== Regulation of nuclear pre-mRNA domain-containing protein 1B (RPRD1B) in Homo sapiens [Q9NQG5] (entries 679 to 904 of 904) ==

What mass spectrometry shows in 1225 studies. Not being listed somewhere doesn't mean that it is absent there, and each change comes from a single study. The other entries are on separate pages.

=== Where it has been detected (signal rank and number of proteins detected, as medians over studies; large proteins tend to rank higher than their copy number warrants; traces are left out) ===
cardiac microtissue [#2200 of 3300 (1 study)]
bile duct [#2600 of 4600 (1 study)]
astrocytes [#2400 of 4000 (3 studies, 1400 to 3000)]
osteosarcoma cells [#3300 of 7100 (1 study)]
OKF6/TERT1 cells [#2500 of 4100 (1 study)]
HaCaT cells (Homo sapiens with Human alphaherpesvirus 1) [#3000 of 5800 (1 study)]
subcutaneous adipose tissue [#2700 of 4800 (2 studies, 2500 to 3000)]
SaOS-2 cells [#2900 of 5400 (2 studies, 1100 to 4700)]
bone marrow plasma cells [#2800 of 4900 (2 studies, 2300 to 3300)]
blood outgrowth endothelial cells [#3600 of 8300 (1 study)]
kidney endothelial cells [#3700 of 8500 (1 study)]
myocardium [#3100 of 6000 (1 study)]
JJN-3 cells [#3700 of 8400 (1 study)]
colon goblet cells [#3300 of 6800 (1 study)]
left atrium [#2900 of 5300 (1 study)]
gingival fibroblasts (Homo sapiens with Human alphaherpesvirus 1) [#2900 of 5200 (1 study)]
monocyte-derived mature dendritic cells (Homo sapiens with Human alphaherpesvirus 1) [#2600 of 3900 (1 study)]
iPSC-derived astrocytes (Homo sapiens with JC polyomavirus) [#3600 of 7600 (1 study)]
NCI-H929 cells [#3800 of 8500 (1 study)]
intermediate monocytes [#2700 of 4100 (1 study)]
skeletal muscle [#2800 of 4200 (3 studies, 2000 to 3200)]
aortic smooth muscle cells [#3100 of 5300 (1 study)]
interventricular septum [#3200 of 5400 (1 study)]
MRC-5 cells [#3000 of 4700 (2 studies, 2100 to 3900)]
THP-1 macrophages (Homo sapiens with Vaccinia virus) [#3700 of 7200 (1 study)]
liver spheroids [#3400 of 5900 (1 study)]
giant cell tumor of bone cells [#3700 of 7000 (1 study)]
entorhinal cortex [#3100 of 4800 (1 study)]
urothelial cells (Homo sapiens with BK polyomavirus) [#4000 of 7500 (1 study)]
urothelial cells [#4000 of 7500 (1 study)]
heart [#3100 of 4400 (2 studies, 3000 to 3100)]
bone marrow mesenchymal stem cells [#3500 of 5500 (2 studies, 2800 to 4200)]
thoracic aorta [#4000 of 6800 (1 study)]
fibroblasts (Homo sapiens with Human betaherpesvirus 5) [#4000 of 6900 (1 study)]
synovial membrane [#4100 of 7000 (1 study)]
osteoblasts [#4200 of 7100 (1 study)]
HFFF2 cells (Homo sapiens with Human betaherpesvirus 5) [#4100 of 6800 (1 study)]
MRC-5 cells (Homo sapiens with Simian adenovirus Y25 with Severe acute respiratory syndrome coronavirus 2) [#3900 of 5900 (1 study)]
hepatic stellate cells [#4100 of 6400 (1 study)]
cerebral cortex [#3800 of 5500 (2 studies, 3800 to 3900)]
prefrontal cortex [#4800 of 8500 (1 study)]
renal proximal tubular epithelial cells (Homo sapiens with BK polyomavirus) [#5000 of 7500 (1 study)]
renal proximal tubular epithelial cells [#5100 of 7500 (1 study)]

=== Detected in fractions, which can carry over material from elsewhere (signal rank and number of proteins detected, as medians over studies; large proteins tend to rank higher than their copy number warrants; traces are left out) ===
BEAS-2B cells, nucleus [#280 of 3600 (1 study)]
HEK293F cells, nucleus [#370 of 5100 (1 study)]
HL-60 cells, nucleus [#330 of 1600 (2 studies, 310 to 350)]
MDA-MB-231 cells, membranes [#550 of 4300 (1 study)]
MDA-MB-231 cells, sheddome supernatant [#470 of 2100 (1 study)]
Caco-2 cells, culture medium [#480 of 2000 (1 study)]
HEK293 cells, Sarkosyl-soluble fraction [#660 of 3300 (1 study)]
SU-DHL-5 cells, chromatin [#700 of 3400 (1 study)]
IMR-90 cells, soluble fraction [#1100 of 7100 (1 study)]
MDA-MB-231 cells, nucleus [#880 of 4600 (1 study)]
Jurkat cells, nucleus [#570 of 1900 (1 study)]
foreskin fibroblasts, nucleus [#890 of 4500 (1 study)]
SW480 cells, culture medium [#960 of 5100 (1 study)]
fetal cortex cerebroids, soluble ECM fraction [#730 of 2800 (1 study)]
HEK293 cells, chromatin [#930 of 4500 (1 study)]
MDA-MB-231 cells, culture medium [#720 of 2700 (1 study)]
BEAS-2B cells, cytoplasm [#880 of 3800 (1 study)]
MDA-MB-231 cells, cytosol [#930 of 4200 (1 study)]
BxPC-3 cells, culture medium [#760 of 2600 (1 study)]
NCI-H358 cells in decellularized lung scaffold, extracellular matrix extract (Homo sapiens with Rattus norvegicus) [#820 of 3000 (1 study)]
HNSCC cell lines, culture medium [#870 of 3000 (1 study)]
HCT116 cells, nucleus [#1100 of 4700 (1 study)]
lung cancer cell lines, culture medium [#1100 of 4100 (1 study)]
kidney organoids, extracellular matrix [#1100 of 3500 (1 study)]
pancreatic cancer cell lines, culture medium [#1200 of 4100 (1 study)]
colorectal cancer cell lines, culture medium [#1200 of 4100 (1 study)]
LS1034 cells, culture medium [#1400 of 5700 (1 study)]
HBEC34-KT cells, culture medium [#1300 of 5000 (1 study)]
naive pluripotent stem cells, chromatin [#1500 of 5600 (1 study)]
HEK293F cells, cytoplasm [#1500 of 5700 (1 study)]
IMR-90 cells, insoluble fraction [#2200 of 7300 (1 study)]

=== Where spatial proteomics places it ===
nucleus [NCI-H1568 cells, NCI-H1975 cells, NCI-H2009 cells, NCI-H727 cells, Flp-In 293 cells, U2OS cells, SGBS preadipocytes, THP-1 cells]
cytosol (UniProt gives nucleus) [SGBS adipocytes, HaCaT cells, iPSC-CMs]

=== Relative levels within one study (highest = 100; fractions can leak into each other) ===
HCC1569 cells 100, SK-BR-3 cells 70, HCC1937 cells 54, LCC2 cells 48, down to HCC1954 cells 35
Kupffer cells 100, liver sinusoidal endothelial cells 43, hepatocytes 32, hepatic stellate cells 21
embryoid bodies 100, induced pluripotent stem cells 43, foreskin fibroblasts 42
HT-29 cells 100, RKO cells 79, induced pluripotent stem cells 43
HEL92.1.7 cells 100, KG-1a cells 83, THP-1 cells 73, PL-21 cells 69, down to MM1 cells 26
SK-MEL-3 cells 100, A375 cells 69, RPMI-7951 cells 56, SK-MEL-1 cells 54, down to SH-4 cells 34
COR-L24 cells 100, SU.86.86 cells 81, KYSE-270 cells 51, TT cells 41
CAL-33 cells 100, Jurkat cells 72, HEK293T cells 52, SK-N-AS cells 47
stromal vascular fraction 100, white adipose tissue 65, adipocytes 41
HEK293T cells 100, U2OS cells 80, HCT116 cells 69, RPE1 cells 55
HepG2 cells 100, HuH-1 cells 77, SNU-182 cells 74, HuH-6 cells 72, down to PLC/PRF/5 cells 46
Jurkat cells 100, K562 cells 98, LPS141 cells 95, BLM cells 82, down to NCI-H1975 cells 41
HPAC cells 100, Panc 10.05 cells 77, SW1990 cells 75, AsPC-1 cells 60, down to MIA PaCa-2 cells 41
HepG2 cells 100, HuH-1 cells 78, SNU-182 cells 74, Huh-6 cells 72, down to PLC/PRF/5 cells 45
NCI-H23 cells culture medium 100, NCI-H1975 cells culture medium 46, NCI-H1437 cells culture medium 30
GIN8 cells 100, GIN31 cells 72, GIN28 cells 64, astrocytes 46
OVSAHO cells 100, KURAMOCHI cells 80, NIH:OVCAR-3 cells 71, IGROV1 cells 57, down to SK-OV-3 cells 37
fractions of HEK293T cells: whole 100, SEC61b-positive ER membrane vesicles 45, microsomes 33
fractions of MDA-MB-231 cells: large extracellular vesicles 100, small extracellular vesicles 47, blebbisomes 40, motile vesicles 24

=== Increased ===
dexamethasone (1 µM, 48 h) vs untreated [human A549 lung adenocarcinoma cells]: 1.6x (n=4)
SARS-CoV-2 infection vs mock [primary human brain astrocytes cultured from healthy cortical tissue]: 1.3x (n=3)
HIV-1 and SARS-CoV-2 co-infection vs mock [primary human brain astrocytes cultured from healthy cortical tissue]: 1.4x (n=3)
BT-549 triple-negative breast cancer cells vs non-tumorigenic MCF-10A cells [human BT-549 breast cancer cells vs human MCF-10A breast epithelial cells]: 1.5x (n=9)
day 25 vs day 0 of differentiation [human cerebral organoids derived from stem cells]: 1.6x (n=4)
day 43 vs day 0 of differentiation [human cerebral organoids derived from stem cells]: 1.5x (n=4)
day 70 vs day 0 of differentiation [human cerebral organoids derived from stem cells]: 1.4x (n=4)
day 120 vs day 0 of differentiation [human cerebral organoids derived from stem cells]: 1.5x (n=4)
primary colorectal cancer tumour vs normal colon tissue [formalin-fixed paraffin-embedded tissue from colorectal cancer patients]: 1.5x (n=16)
cysteine vs untreated [human cultured cells]: 1.6x (n=3)
embryoid bodies vs iPSCs [embryoid bodies differentiated from human hi12 iPSCs vs human hi12 induced pluripotent stem cells]: 2.1x (n=3)
embryoid body differentiation vs undifferentiated stem cells [embryoid bodies differentiated from human H9 embryonic stem cells vs human H9 embryonic stem cells]: 1.6x (n=3)
embryoid body differentiation vs undifferentiated stem cells [embryoid bodies differentiated from human HS980 embryonic stem cells vs human HS980 embryonic stem cells]: 1.4x (n=3)
neoplastic parenchyma vs histologically healthy acinar parenchyma [microdissected parenchymal regions of pancreas from pancreatic ductal adenocarcinoma patients]: 2.3x (n=9)
invasive carcinoma vs FOXJ1-negative epithelium [laser-microdissected epithelial cells from human fallopian tube lesions and high-grade serous carcinoma]: 1.8x (n=6)
ATP5MG-tFT expression vs no fusion protein [human HEK293 Flp-In T-REx cells]: quantified only in ATP5MG-tFT (n=4)
HCMV infection (72 h) vs mock, in ZAP knockout cells [human HFF-1 foreskin fibroblasts]: 1.6x (n=4)
Zika virus infection vs mock, in empty-vector control cells [human Huh7.5 hepatoma cells transduced with lentivirus]: 1.7x (n=4)
differentiation time point 10 vs time point 1 [human iPSC-derived NGN2-induced glutamatergic neurons]: 3.1x (n=2)
day 2 vs day 0 of neuronal differentiation [H9 human embryonic stem cells differentiating into induced neurons by NGN2 induction]: 1.4x (n=2)
day 4 vs day 0 of neuronal differentiation [H9 human embryonic stem cells differentiating into induced neurons by NGN2 induction]: 1.9x (n=2)
day 6 vs day 0 of neuronal differentiation [H9 human embryonic stem cells differentiating into induced neurons by NGN2 induction]: 2x (n=2)
day 8 vs day 0 of neuronal differentiation [H9 human embryonic stem cells differentiating into induced neurons by NGN2 induction]: 2.1x (n=2); this study has 2 more such comparisons
aneurysm tissue without thrombus vs control aorta [infrarenal abdominal aorta tissue from human adults]: 2.5x (n=5)
day 3 vs day 0 of doxycycline-induced NGN3 differentiation [human NGN3-inducible iPSC-derived neurons (NGN3m line) differentiated in culture]: 1.7x (n=3)
day 7 of differentiation vs day 0 iPSCs [human Ff-I01 iPSCs differentiated into hepatocyte-like cells in 2D culture]: 1.4x (n=3)
chronic BRAF-inhibitor resistant vs parental, both DMSO-treated [human K029A melanoma cells]: 1.3x (n=3)
PMA vs untreated, in SNORD91A-inactivated cells [human K562 cells with SNORD91A gene inactivated]: 1.6x (n=4)
large cell neuroendocrine carcinoma vs adenocarcinoma [early-stage non-small cell lung cancer tumours]: 1.4x (n=10)
MDA-MB-231 triple-negative breast cancer cells vs non-tumorigenic MCF-10A cells [human MDA-MB-231 breast cancer cells vs human MCF-10A breast epithelial cells]: 2.3x (n=9)
100 nM crenolanib vs DMSO control [extracellular vesicles secreted by human MOLM-14 acute myeloid leukemia cells]: 1.5x (n=3)
10 nM crenolanib plus 50 nM HPI-1 vs DMSO control [extracellular vesicles secreted by human MOLM-14 acute myeloid leukemia cells]: 1.5x (n=3)
day 21 neural stem cells vs day 0 iPSCs [3D neural stem cell spheroids derived from human SBAD2 iPSCs by neural induction vs human SBAD2 induced pluripotent stem cells]: 2.6x (n=5)
acinar cell carcinoma vs normal [formalin-fixed paraffin-embedded pancreas tissue from people]: 2x (n=9)
pancreatoblastoma vs normal [formalin-fixed paraffin-embedded pancreas tissue from people]: 2.5x (n=9)
pancreatic ductal adenocarcinoma vs normal [formalin-fixed paraffin-embedded pancreas tissue from people]: 1.5x (n=9)
500 nM brequinar (7 days) vs DMSO [human PaTu-8902 pancreatic cancer cells]: 1.3x (n=3)
5 uM brequinar (7 days) vs DMSO [human PaTu-8902 pancreatic cancer cells]: 2.4x (n=3)
differentiated vs undifferentiated, wild type [human SH-SY5Y neuroblastoma cells]: 1.6x (n=3)
4 days vs 0 min of differentiation [human pluripotent stem cells differentiating into cerebral organoids]: 1.4x (n=4)
8 days vs 0 min of differentiation [human pluripotent stem cells differentiating into cerebral organoids]: 1.6x (n=4)
semantic dementia vs non-demented controls [laser-microdissected grey matter of temporal cortex from human post-mortem brain]: 1.6x (n=22)
TNF plus cycloheximide (24 h) vs before treatment [culture supernatant of human THP-1 cells]: 2.8x (n=4)

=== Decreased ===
22Rv1 prostate cancer cells vs benign RWPE-1 cells, both in MEM [human 22Rv1 prostate cancer cells vs human RWPE-1 benign prostate epithelial cells]: 2x (n=3)
PRDX6 knockdown vs control siRNA [human A549 lung carcinoma cells]: 2.3x (n=3)
PRDX6 knockdown vs control siRNA, both with 4 Gy ionizing radiation [human A549 lung carcinoma cells]: 1.9x (n=3)
TGS1 knockdown vs control shRNA [human acute myeloid leukaemia cells]: 2x (n=3)
EBV infection (2 days) vs uninfected [primary B cells isolated from human peripheral blood and cultured]: 1.3x (n=3)
EBV infection (4 days) vs uninfected [primary B cells isolated from human peripheral blood and cultured]: 1.8x (n=3)
EBV infection (7 days) vs uninfected [primary B cells isolated from human peripheral blood and cultured]: 1.8x (n=3)
EBV infection (14 days) vs uninfected [primary B cells isolated from human peripheral blood and cultured]: 1.7x (n=3)
EBV infection (28 days) vs uninfected [primary B cells isolated from human peripheral blood and cultured]: 2x (n=3)
doxycycline-induced EWSR1-ERG knockdown vs untreated [human CHLA-25 Ewing sarcoma cells with doxycycline-inducible EWSR1-ERG shRNA]: 1.7x (n=3)
96 h after BCR stimulation vs before stimulation [primary chronic lymphocytic leukemia B cells from peripheral blood of patients, cultured ex vivo]: 1.7x (n=6)
cortical organoids (BrainPhys medium) vs undifferentiated iPSCs [10-week cortical organoids differentiated from human induced pluripotent stem cells vs human induced pluripotent stem cells (UCLiOO017-A-1 line)]: 2.3x (n=3)
conversion into adipocyte-like cells vs non-converted fibroblasts [normal human dermal fibroblasts cultured in vitro]: 2.4x (n=6)
doxycycline-induced EWSR1-ERG knockdown vs untreated [human EW-3 Ewing sarcoma cells with doxycycline-inducible EWSR1-ERG shRNA]: 1.7x (n=3)
Alzheimer's disease (Braak 4-6) vs non-demented controls (Braak 0-3) [frontal cortex tissue homogenates from human donors]: 1.9x (n=30)
gefitinib-resistant HCC827/GR vs parental HCC827 [human HCC827 lung adenocarcinoma cells]: 1.6x (n=3)
serum-free substitute vs fetal bovine serum at seeding, 2 weeks culture [3D spheroids of primary human hepatocytes]: 1.6x (n=4)
ionizing radiation-induced senescence vs proliferating cells [human hTERT RPE-1 retinal pigment epithelial cells]: 2.3x (n=4)
ATG12 knockout vs wild type [day-12 induced neurons derived from human H9 embryonic stem cells]: 1.4x (n=3)
day 40 neurons vs undifferentiated iPSCs [human iPSC-derived NGN2-induced glial-free excitatory neurons (igNeurons) differentiated from iPSCs]: 1.9x (n=3)
day 60 vs day 5 of maturation, wild type [human iPSC-derived cardiomyocytes]: 1.9x (n=3)
day 60 vs day 5 of maturation, cTnC D65A mutant [human iPSC-derived cardiomyocytes]: 2.6x (n=3)
day 17 of differentiation vs day 0 iPSCs [human Ff-I01 iPSCs differentiated into hepatocyte-like cells in 2D culture]: 1.5x (n=2)
day 21 of differentiation vs day 0 iPSCs [human Ff-I01 iPSCs differentiated into hepatocyte-like cells in 2D culture]: 1.5x (n=3)
LNCaP prostate cancer cells vs benign RWPE-1 cells, both in MEM [human LNCaP prostate cancer cells vs human RWPE-1 benign prostate epithelial cells]: 1.8x (n=3)
classical Hodgkin lymphoma cells vs small lymphocytic lymphoma cells [laser-microdissected cells from FFPE lymph node tissue of a patient with composite lymphoma]: 2.1x (n=4, technical repeats)
STARD7 shRNA knockdown vs control shRNA [human MCF7 breast cancer cells]: 1.6x (n=3)
palbociclib (7 days) vs DMSO, in serum-containing medium [human MDA-MB-231 breast cancer cells]: 1.9x (n=2)
palbociclib (7 days) vs DMSO, serum-free medium for the last 24 h [human MDA-MB-231 breast cancer cells]: 1.9x (n=3)
radioresistant vs parental (radiosensitive) [human MDA-MB-231 triple-negative breast cancer cells]: 1.6x (n=3)
IGF1 supplementation vs none, day 3 of differentiation [primary human myotubes differentiated in culture from skeletal muscle myoblasts in serum-free medium]: 1.7x (n=4)
day 59 duct-like organoids vs day 13 pancreatic progenitors [pancreatic cells differentiated in vitro from human embryonic stem cell line HUES8]: 1.4x (n=3)
PC3 prostate cancer cells vs benign RWPE-1 cells, both in MEM [human PC3 prostate cancer cells vs human RWPE-1 benign prostate epithelial cells]: 1.9x (n=3)
day 18 vs day 0 of neuronal induction, 2D culture [human ReNcell neural stem cells differentiated into neurons]: 1.5x (n=2)
ST8Sia2 siRNA silencing vs transfection reagent alone, both infected with T. cruzi [human SH-SY5Y neuroblastoma cells infected with Trypanosoma cruzi]: 1.6x (n=3)
day 60 vs day 40 [intact dorsal forebrain-enriched telencephalic organoids grown from human H9 embryonic stem cells]: 1.3x (n=3)
H2O2 (20 min) vs untreated [chromatin fraction of human U2OS cells]: 2.1x (n=4)
H2O2 (60 min) vs untreated [chromatin fraction of human U2OS cells]: 2.6x (n=4)
aging vs control [human WI-38 fibroblast cells]: 1.5x

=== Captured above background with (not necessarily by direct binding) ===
nanoparticle set A enrichment vs no nanoparticles [human cerebrospinal fluid peptides in the flow-through of mixed-mode anion exchange glycopeptide enrichment]: quantified only in Nanoparticle A (n=2)
nanoparticle set B enrichment vs no nanoparticles [human cerebrospinal fluid peptides in the flow-through of mixed-mode anion exchange glycopeptide enrichment]: quantified only in Nanoparticle B (n=2)
GFP-RPB1 pull-down vs blocked beads, UV-irradiated wild-type cells [GFP-Trap pull-downs from human cells expressing GFP-RPB1]: 450x (n=4)
SpCas9-Flag pull-down vs negative control pull-down [anti-FLAG pull-downs from human DU145 cells]: quantified only in SpCas9-Flag (n=3)
TurboID-PARP7 pull-down vs parental cells without TurboID [streptavidin pull-downs of biotinylated proteins from human HAP1 cells]: 7.1x (n=3)
ZC3H4-TurboID pull-down vs wild-type control pull-down [streptavidin pull-downs from human HCT116 cells]: 5.4x (n=5)
CSA-mClover pull-down vs untagged parental cell pull-down, UV-irradiated cells [GFP-Trap pull-downs from chromatin-enriched extracts of human HCT116 cells]: 13x (n=2)
EYA4-APEX vs cytosolic APEX [APEX proximity-labelling streptavidin pull-downs from human HEK293 cells expressing mu-opioid receptor]: 4.9x (n=3)
tLT330-BirA*Flag pull-down vs BirA*Flag alone [streptavidin pull-downs from human HEK293 cells]: 3.1x (n=3)
YAP1 antibody IP in parental cells vs YAP1 antibody IP in YAP1 knockout cells [endogenous immunopurifications from human HEK293A cells]: quantified only in YAP1 IP (n=3)
APEX2-lamin A fusion vs free APEX2 [streptavidin pull-downs of biotinylated proteins from live human HEK293T cells expressing APEX2 constructs]: 2.2x (n=4)
TRIM24 pull-down vs IgG [RIME pull-downs from human MCF-7 cells]: quantified only in MCF-7 TRIM24 (n=4)
surface-biotinylated capture vs control capture, hypoxia [streptavidin pull-downs from human U87MG glioma cells]: 4.4x (n=3)
endocytosed biotinylated capture vs control capture, normoxia [streptavidin pull-downs from human U87MG glioma cells]: 2.8x (n=3)
endocytosed biotinylated capture vs control capture, hypoxia [streptavidin pull-downs from human U87MG glioma cells]: 3.7x (n=3)
AR pull-down vs normal rabbit serum control pull-down, both with DHT for 2 h [RIME chromatin pull-downs from human VCaP cells]: quantified only in AR DMSO DHT (n=3)

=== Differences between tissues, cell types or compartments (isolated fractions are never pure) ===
embryonal carcinoma cells vs foreskin fibroblasts [Homo sapiens]: 2.2x higher (n=3)
primary adipocytes vs stromal vascular fraction [Homo sapiens]: 2.5x lower (n=7)
CAF secretome vs colorectal cancer cell secretome [Homo sapiens culture medium]: 1.4x lower (n=9)
cancer-associated fibroblasts vs cancer cell lines [Homo sapiens]: 2x lower (n=3)
nucleus vs cytosol, resting cells [Homo sapiens CD4+ T cells]: 1.5x higher (n=3)
nucleus vs cytoplasm in mock-infected cells [Homo sapiens cultured cells]: 9.1x higher (n=4)
supermeres vs extracellular vesicle pellet, 2D culture [conditioned medium of human DiFi colorectal cancer cells]: 3.4x higher (n=3)
nuclear vs cytoplasmic fraction, mock-infected [Homo sapiens foreskin fibroblasts]: 3.4x higher (n=3)
nuclear fraction vs cytoplasmic fraction [Homo sapiens HEK293F cells]: 6.5x higher (n=4)
microsomes vs cell lysate [human HEK293T cells expressing cleavable epitope-tagged SEC61b]: 3.2x lower (n=3)
HepG2 cells vs PH5CH hepatocytes [Homo sapiens]: 2.1x higher (n=3)
HT-29 cells vs iPSCs [Homo sapiens]: 2.3x higher (n=3)
neurites vs somata, wild-type ZNF804A [Homo sapiens iPSC-derived cortical neurons]: 1.8x lower (n=5)
KURAMOCHI vs CAOV3 cells [Homo sapiens]: 1.9x higher (n=6)
CD44-negative GLAST-negative oligodendrocyte-like cells vs CD44-positive GLAST-positive astrocyte-like cells [sorted cells of the IDH1-mutant astrocytoma-derived line LGG275 after growth factor withdrawal]: 1.9x higher (n=3)
MoVes vs small EVs [extracellular vesicles from human MDA-MB-231 breast cancer cells]: 1.9x lower (n=3)
monocytes vs CD8+ T cells [Homo sapiens]: 2.6x lower (n=4)
stroma vs tumor epithelium [Homo sapiens]: 2x lower (n=15)
PC3 vs 22RV1 cells, both vehicle controls in full medium [Homo sapiens]: 1.7x lower (n=2)
RKO cells vs iPSCs [Homo sapiens]: 1.8x higher (n=3)
small membrane-bound remnants vs cell lysate [human SW620 colorectal cancer cells]: quantified only in SW620 lysate (n=3)

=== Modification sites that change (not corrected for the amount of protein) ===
S134 phosphorylation (Q9NQG5): CT45 siRNA vs control siRNA, untreated [human 59M ovarian cancer cells]: 2.5x lower (n=4)
S134 phosphorylation (Q9NQG5): CT45 siRNA vs control siRNA, carboplatin [human 59M ovarian cancer cells]: 1.7x lower (n=4)
S134 phosphorylation (Q9NQG5): cisplatin for 24 h vs untreated, V5 control cells [human OVCAR5 ovarian cancer cells]: 1.6x lower (n=4)
S134 phosphorylation (Q9NQG5): cisplatin for 24 h vs untreated, V5-CT45 cells [human OVCAR5 ovarian cancer cells]: 1.8x lower (n=4)
S134 phosphorylation (Q9NQG5): okadaic acid vs untreated [human retinal pigment epithelial cells]: 1.4x lower (n=3)
S134 phosphorylation (Q9NQG5): 2 µM rosiglitazone vs solvent control [differentiated human SGBS adipocytes at day 12]: 1.5x lower (n=4)
S134 phosphorylation (Q9NQG5): differentiated adipocytes (solvent) vs preadipocytes [differentiated human SGBS adipocytes at day 12 vs human SGBS preadipocytes]: 4.1x lower (n=4)
S164 phosphorylation (Q9NQG5): cisplatin for 24 h vs untreated, V5 control cells [human OVCAR5 ovarian cancer cells]: 3.3x higher (n=4)
S164 phosphorylation (Q9NQG5): cisplatin for 24 h vs untreated, V5-CT45 cells [human OVCAR5 ovarian cancer cells]: 5x higher (n=4)
S166 phosphorylation (Q9NQG5): SCF (30 min) vs untreated [human skin-derived mast cells cultured from skin]: 2.7x higher (n=3)
S166 phosphorylation (Q9NQG5): SCF (30 min) vs untreated [human skin-derived mast cells cultured from foreskin tissue]: 2.7x higher (n=3)
S166 phosphorylation (Q9NQG5): 8 days vs 0 min of differentiation [human pluripotent stem cells differentiating into cerebral organoids]: 1.8x higher (n=4)